Title: IF3-4 – Translation initiation factor IF3-4, chloroplastic in Arabidopsis thaliana [Q94B52]

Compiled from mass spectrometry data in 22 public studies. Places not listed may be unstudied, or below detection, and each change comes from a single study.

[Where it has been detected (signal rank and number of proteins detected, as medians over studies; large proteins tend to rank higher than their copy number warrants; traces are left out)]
  whole plant [rank 1900 of 5600 (4 studies, 1600 to 4400)]
  seedling [rank 2400 of 5000 (9 studies, middle half 1800 to 2800)]
  leaf [rank 1900 of 3100 (6 studies, 1500 to 2200)]

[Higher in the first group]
  whole seedlings of Arabidopsis thaliana Col-0 grown 3 days in the dark; 24 h white light vs 0 h (etiolated): 2.1× (n=3)
  whole seedlings of Arabidopsis thaliana Col-0 grown 3 days in the dark; 48 h white light vs 0 h (etiolated): 3.1× (n=3)
  whole seedlings of Arabidopsis thaliana Col-0 grown 3 days in the dark; 72 h white light vs 0 h (etiolated): 3.4× (n=3)
  whole seedlings of Arabidopsis thaliana Col-0 grown 3 days in the dark; 96 h white light vs 0 h (etiolated): 4.1× (n=3)

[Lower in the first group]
  rosette leaves of Arabidopsis thaliana Col-0 plants; combined high light and chilling stress (72 h) vs control conditions, in Col-0: 1.6× (n=3)
  leaves of mature rosette of Arabidopsis thaliana; ciaf1-1 mutant vs wild type Col-0: 1.4× (n=2)
  apoplastic cell wall-associated proteins extracted with CaCl2 from rosettes of Arabidopsis thaliana accession Col-0; cold acclimation vs non-acclimated: 2.3× (n=4)
  3-day-old Arabidopsis thaliana seedlings; bpg2 mutant with heterozygous uS10c deletion vs wild type: 2× (n=3)
  shoots of 14-day-old Arabidopsis thaliana seedlings grown on MS Gelzan plates; proUBQ10::sfGFP-MfnG (OMY-producing) vs wild type: 2× (n=3)
  Arabidopsis thaliana Col-0 plants; nitrogen starvation vs control with nitrogen: 4.2× (n=4)
  Arabidopsis thaliana plants; nitrogen starvation vs control with nitrogen, in atg5 knockout: quantified only in atg5 control (n=4)
  Arabidopsis thaliana plants; nitrogen starvation vs control with nitrogen, in atg7 knockout: quantified only in atg7 control (n=4)